# COL16A1, Collagen alpha-1(XVI) chain, Homo sapiens

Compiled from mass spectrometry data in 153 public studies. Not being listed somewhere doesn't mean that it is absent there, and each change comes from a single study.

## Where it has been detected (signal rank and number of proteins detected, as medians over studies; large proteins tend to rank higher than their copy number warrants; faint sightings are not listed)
• meninges — no. 53 of 3100 (1 study)
• lung fibroblasts on scaffold — no. 140 of 390 (1 study)
• fibroblastic foci — no. 490 of 2700 (1 study)
• metastatic pancreatic ductal adenocarcinoma tumor — no. 870 of 7000 (1 study)
• cartilage — no. 300 of 620 (1 study)
• breast lobules — no. 370 of 900 (1 study)
• olfactory mucosa — no. 780 of 3300 (1 study)
• articular cartilage — no. 840 of 3800 (2 studies, 170 to 1500)
• thoracic aorta — no. 1100 of 6800 (1 study)
• blood serum — no. 560 of 1300 (1 study)
• synovial membrane — no. 1300 of 7000 (1 study)
• mitral valve — no. 450 of 780 (1 study)
• mesangial cells — no. 1400 of 6800 (1 study)
• iris — no. 910 of 2800 (1 study)
• outer annulus fibrosus — no. 680 of 1500 (1 study)
• pancreatic stroma — no. 820 of 2000 (1 study)
• colon — no. 1500 of 5600 (2 studies, 1200 to 1700)
• fibroblasts (Homo sapiens with Murine respirovirus) — no. 1700 of 7300 (1 study)
• trigeminal ganglion — no. 980 of 2300 (1 study)
• skin fibroblasts — no. 1500 of 5000 (4 studies, 680 to 3100)
• inner annulus fibrosus — no. 660 of 970 (1 study)
• lung tumor — no. 1800 of 6800 (2 studies, 1300 to 2300)
• coronary artery smooth muscle cells — no. 1400 of 3800 (1 study)
• carotid atherosclerotic plaque — no. 1500 of 4400 (1 study)
• amniotic fluid — no. 1000 of 1700 (2 studies, 990 to 1000)
• hepatic stellate cells — no. 2000 of 6400 (1 study)
• skull bone marrow — no. 1700 of 4300 (1 study)
• SCC13 cells — no. 1800 of 4400 (1 study)
• alveolar type 2 epithelial cells — no. 1400 of 2600 (1 study)
• skull — no. 1700 of 4200 (2 studies, 940 to 2600)
• dermal fibroblasts — no. 2100 of 5800 (7 studies, 1600 to 2600)
• adrenal gland — no. 2300 of 6900 (2 studies, 2000 to 2500)
• aortic valve — no. 1700 of 3800 (1 study)
• foreskin fibroblasts — no. 2400 of 7200 (1 study)
• Tig120 fibroblasts — no. 1600 of 3500 (1 study)
• HFFF2 cells — no. 2400 of 6700 (1 study)
• bone marrow mesenchymal stromal cells — no. 2100 of 4800 (2 studies, 1800 to 2400)
• skin — no. 2000 of 4200 (6 studies, 1200 to 2200)
• HFFF-TERT fibroblasts (Homo sapiens with human cytomegalovirus) — no. 2600 of 7300 (1 study)
• articular chondrocytes — no. 2700 of 7200 (1 study)
• ovary — no. 1500 of 2300 (1 study)
• heart — no. 2100 of 4300 (2 studies, 2100 to 2200)
• fibroblasts — no. 2800 of 7000 (4 studies, 1400 to 4500)
• Merkel cell carcinoma xenograft tumor (Homo sapiens with Mus musculus) — no. 3500 of 11000 (1 study)
• kidney — no. 2700 of 6400 (1 study)
• midbrain organoids — no. 2700 of 6300 (1 study)
• lentoid bodies — no. 3300 of 8700 (1 study)
• mesenchymal stem cells — no. 3000 of 6900 (2 studies, 2400 to 3600)
• pancreatic tumor — no. 3300 of 8200 (2 studies, 3300 to 3400)
• pancreatic neuroendocrine neoplasm — no. 3100 of 7000 (1 study)
• femoral artery — no. 2300 of 3600 (1 study)
• ERα-CALUX cells — no. 2600 of 4700 (1 study)
• cytotrophoblast progenitor cells — no. 2000 of 2900 (1 study)
• 3D bone model — no. 2300 of 3300 (1 study)
• CuFi-5 cells — no. 2400 of 3700 (1 study)
• choroid plexus organoids — no. 3200 of 6300 (1 study)
• medulloblastoma — no. 3700 of 8200 (1 study)
• medulloblastoma tumor — no. 3700 of 8300 (1 study)
• iPSC-derived cardioids — no. 2800 of 4600 (1 study)
• cerebral organoids — no. 3500 of 6800 (2 studies, 2900 to 4000)
• HLE-B3 cells — no. 2900 of 4600 (1 study)
• Hs 578T cells — no. 3200 of 5800 (1 study)
• pancreas — no. 3100 of 5400 (2 studies, 2700 to 3500)
• cultured adipocytes — no. 3300 of 6000 (1 study)
• N/TERT-1 keratinocytes — no. 3600 of 6900 (1 study)
• craniopharyngioma — no. 3100 of 5300 (1 study)
• ovarian carcinoma — no. 2900 of 4400 (1 study)
• iPSC-derived cardiomyocytes — no. 4600 of 11000 (1 study)
• esophagus — no. 3400 of 6000 (1 study)
• HFFF-TERT fibroblasts (Homo sapiens with Human betaherpesvirus 5) — no. 3500 of 6200 (1 study)
• synovial fibroblasts — no. 3400 of 6000 (1 study)
• interventricular septum — no. 3400 of 5400 (1 study)
• valve interstitial cells — no. 4000 of 7600 (1 study)
• breast — no. 3500 of 5900 (3 studies, 380 to 4200)
• liver — no. 3800 of 6300 (2 studies, 2600 to 5000)
• liver metastasis — no. 4000 of 7000 (1 study)
• cardiac organoids — no. 3500 of 5200 (2 studies, 2700 to 4300)
• ovarian tumor — no. 4000 of 6800 (2 studies, 3200 to 4800)
• U2OS cells — no. 4100 of 7100 (4 studies, 2900 to 6800)
• lung — no. 4200 of 6900 (2 studies, 1500 to 6800)
• colorectal tumor — no. 5000 of 10000 (1 study)
• 1BR3-hTERT cells — no. 4300 of 7400 (1 study)
• kidney tubulointerstitium — no. 4200 of 6800 (1 study)
• liver spheroids — no. 4000 of 5900 (1 study)
• breast tumor — no. 4300 of 6700 (1 study)
• SUM159PT cells — no. 4400 of 6400 (1 study)
• SEM cells — no. 5000 of 8100 (1 study)
• TIG-3 cells — no. 4600 of 6700 (1 study)
• head and neck squamous cell carcinoma tumor — no. 5400 of 9200 (1 study)
• fibroblasts (Homo sapiens with Human betaherpesvirus 5) — no. 4800 of 6900 (1 study)

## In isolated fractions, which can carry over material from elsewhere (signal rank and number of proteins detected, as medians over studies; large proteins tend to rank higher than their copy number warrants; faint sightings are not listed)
• palmar fascia, decellularized extracellular matrix — no. 83 of 430 (1 study)
• keratinocytes, culture medium — no. 150 of 1200 (1 study)
• ASC52telo cells, extracellular vesicles — no. 290 of 3700 (1 study)
• aorta, heparin cation exchange peak — no. 310 of 1900 (1 study)
• adipose-derived stem cells, culture medium — no. 200 of 700 (1 study)
• lung fibroblasts, extracellular matrix — no. 220 of 850 (1 study)
• engineered vascular tissue, ECM-enriched extract (guanidine) — no. 690 of 7800 (1 study)
• adipocytes, culture medium — no. 350 of 1600 (1 study)
• iPSC-derived cardiomyocytes, culture medium — no. 370 of 1500 (1 study)
• iPSC-derived cardiac fibroblast matrix, decellularized extracellular matrix — no. 770 of 5700 (1 study)
• dermal fibroblasts, extracellular matrix — no. 420 of 1400 (1 study)
• stem cells from human exfoliated deciduous teeth, culture medium — no. 580 of 2100 (1 study)
• foreskin fibroblasts, nucleus — no. 1200 of 4500 (1 study)

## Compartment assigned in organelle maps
• cytosol (UniProt gives secreted and extracellular space) — SGBS adipocytes

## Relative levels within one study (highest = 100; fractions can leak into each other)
• HCC1187 cells 100, BT-549 cells 61, HCC1937 cells 45, HCC1569 cells 27, down to MCF7 cells 16
• HCC38 cells 100, SUM149PT cells 68, HCC1143 cells 47, MDA-MB-157 cells 38, down to CAL-51 cells 27
• hepatic stellate cells 100, liver sinusoidal endothelial cells 9
• foreskin fibroblasts 100, induced pluripotent stem cells 9, embryoid bodies 7

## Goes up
• 6 Gy irradiation (48 h) vs untreated, in PBRM1 knockout cells — human 1BR3-hTERT immortalized fibroblasts — 2.5x (n=2)
• doxycycline-induced EWSR1-FLI1 knockdown vs untreated — human A673 Ewing sarcoma cells with doxycycline-inducible EWSR1-FLI1 shRNA — 3.1x (n=3)
• osteogenic induction for 14 days vs growth medium (day 0), mock control cells — human ASC/TERT1 adipose-derived mesenchymal stem cells carrying an empty vector — 4.5x (n=3)
• osteogenic induction for 14 days vs growth medium (day 0), control shRNA cells — human ASC/TERT1 adipose-derived mesenchymal stem cells carrying a control shRNA vector — 2.5x (n=3)
• doxycycline-induced EWSR1-FLI1 knockdown vs untreated — human CHLA-10 Ewing sarcoma cells with doxycycline-inducible EWSR1-FLI1 shRNA — 6.7x (n=3)
• embryoid body differentiation vs undifferentiated stem cells — embryoid bodies differentiated from human H9 embryonic stem cells vs human H9 embryonic stem cells — 1.7x (n=3)
• embryoid body differentiation vs undifferentiated stem cells — embryoid bodies differentiated from human HS980 embryonic stem cells vs human HS980 embryonic stem cells — 1.6x (n=3)
• pro-fibrotic conditions (no bFGF, higher seeding density) vs control (bFGF) — decellularized extracellular matrix deposited by iPSC-derived cardiac fibroblasts — 4.1x (n=3)
• day 17 of differentiation vs day 0 — human induced pluripotent stem cells differentiated into keratinocytes in culture — quantified only in Day 17 (n=5)
• passage 0 vs day 17 of differentiation — human induced pluripotent stem cells differentiated into keratinocytes in culture — 2.6x (n=5)
• day 34 vs day 22 of differentiation — kidney organoids differentiated from human induced pluripotent stem cells — 16x (n=3)
• TGF-β1 (48 h) vs untreated — culture medium of human kidney PDGFRβ+ mesenchymal cells — 2.7x (n=3)
• TGF-β1 (72 h) vs untreated — culture medium of human kidney PDGFRβ+ mesenchymal cells — 4x (n=3)
• squamous cell carcinoma vs adenocarcinoma — early-stage non-small cell lung cancer tumours — 1.4x (n=32)
• TGFb vs serum-free medium alone — human LX2 hepatic stellate cells — 4x (n=3)
• TGF-β1 vs untreated — conditioned medium of human LX-2 hepatic stellate cell line — 2.4x (n=4)
• TGFb1 (20 ng/ml, 5 h) vs untreated, both with control siRNA — conditioned medium of immortalized Duchenne muscular dystrophy human myotubes — quantified only in siCTL + TGFb (n=3)
• crenolanib vs PDGFB — conditioned medium of human pancreatic stellate cells — 1.5x (n=3)
• IL-1β priming vs unprimed — conditioned medium of placenta-derived mesenchymal stromal cells from human donors — 2.1x (n=3)

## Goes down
• HSL siRNA knockdown vs control GFP siRNA — conditioned medium of human adipocytes differentiated in culture from adipose-derived stem cells — 1.6x (n=8)
• adrenocortical tumour vs normal adrenal tissue — adrenal gland tissue from children — 2.9x (n=32)
• rosiglitazone vs solvent control — adipocytes differentiated in culture from stromal vascular fraction cells of human subcutaneous adipose tissue — 3.7x (n=7)
• HSV-1 infection 36 h vs 0 h — human gingival fibroblasts cultured in vitro — 1.8x (n=3)
• HSV-1 infection 48 h vs 0 h — human gingival fibroblasts cultured in vitro — 2x (n=3)
• HSV-1 infection 72 h vs 0 h — human gingival fibroblasts cultured in vitro — 2.2x (n=3)
• HCMV infection (72 h) vs mock, in wild-type cells — human HFF-1 foreskin fibroblasts — 2.7x (n=4)
• vaccinia virus 12 h vs 18 h mock — human HFFF-TERT fibroblasts — 1.4x (n=3)
• vaccinia virus 18 h vs 18 h mock — human HFFF-TERT fibroblasts — 1.5x (n=3)
• Inflachromene (5 days) vs untreated — proliferative early-passage human IMR90 lung fibroblasts — 1.9x (n=3)
• DMAG-17 (3 days) vs untreated — proliferative early-passage human IMR90 lung fibroblasts — 1.9x (n=3)
• hydrogen peroxide (2 h, lysed 24 h later) vs untreated — proliferative early-passage human IMR90 lung fibroblasts — 2.3x (n=3)
• iPSC 201B7 vs parental dermal fibroblasts — human induced pluripotent stem cells 201B7 vs human dermal fibroblasts HDF1388 in culture — quantified only in Fibroblasts (n=3)
• 25% cell-free amniotic fluid vs none, both with TGFb — human LX2 hepatic stellate cells — 2.9x (n=3)
• 10 µM TBBPS vs DMSO (4 days) — in vitro differentiated human SGBS adipocytes — 1.9x (n=4)
• rosiglitazone vs DMSO (8 days) — in vitro differentiated human SGBS adipocytes — 1.8x (n=3)
• 10 µM TBBPA vs DMSO (8 days) — in vitro differentiated human SGBS adipocytes — 2.1x (n=4)
• 10 µM TBBPS vs DMSO (8 days) — in vitro differentiated human SGBS adipocytes — 1.8x (n=4)
• 10 µM TCBPA vs DMSO (8 days) — in vitro differentiated human SGBS adipocytes — 1.5x (n=4)
• 2 days after wounding vs 1 day after wounding — full-thickness skin biopsies from leg wounds of healthy older adults — 1.9x (n=14)
• 7 days after wounding vs 1 day after wounding — full-thickness skin biopsies from leg wounds of healthy older adults — 2.4x (n=14)
• H2O2 (60 min) vs untreated — chromatin fraction of human U2OS cells — 1.8x (n=4)

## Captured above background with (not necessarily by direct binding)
• nanoparticle set A enrichment vs no nanoparticles — human cerebrospinal fluid peptides in the flow-through of mixed-mode anion exchange glycopeptide enrichment — 9.8x (n=2)
• guanidine-extracted ECM-enriched fraction vs tissue lysis buffer soluble fraction — engineered vascular tissues (fibrin-based 3D hydrogels) from primary human aortic smooth muscle cells, deglycosylated — 7.4x (n=7)

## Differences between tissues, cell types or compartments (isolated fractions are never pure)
• heparin cation exchange peak vs protein extract — guanidine-HCl extracts of thoracic aortic aneurysm tissue from patients — 7.5x higher (n=4)
• P1 subpopulation vs unfractionated bulk sEVs — Homo sapiens cardiac progenitor cells extracellular vesicles — 2.5x lower (n=4)
• P2 subpopulation vs unfractionated bulk sEVs — Homo sapiens cardiac progenitor cells extracellular vesicles — 1.9x lower (n=4)
• fibroblasts vs iPSCs — Homo sapiens — 8.4x higher (n=3)
• nuclear vs cytoplasmic fraction, mock-infected — Homo sapiens foreskin fibroblasts — 2x higher (n=3)
• hepatic stellate cells vs hepatocytes — Homo sapiens — quantified only in Stellate cells (n=3)
• skull vs vertebra — Homo sapiens — 9.4x higher (n=15)
• subacromial bursa vs supraspinatus tendon — Homo sapiens — 1.9x lower (n=7)
• fibroblast-like synoviocytes vs mesenchymal stromal cells — Homo sapiens — 2.4x lower (n=5)

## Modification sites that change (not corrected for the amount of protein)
• S260 phosphorylation (Q07092): 2 µM rosiglitazone vs solvent control — differentiated human SGBS adipocytes at day 12 — 7.2x lower (n=4)
• T258 phosphorylation (Q07092): 10% serum (10 min) vs untreated — human cardiac myocytes (HCM) in culture — 9.1x higher (n=4)
• T258 phosphorylation (Q07092): 2 µM rosiglitazone vs solvent control — differentiated human SGBS adipocytes at day 12 — quantified only in solvent (n=4)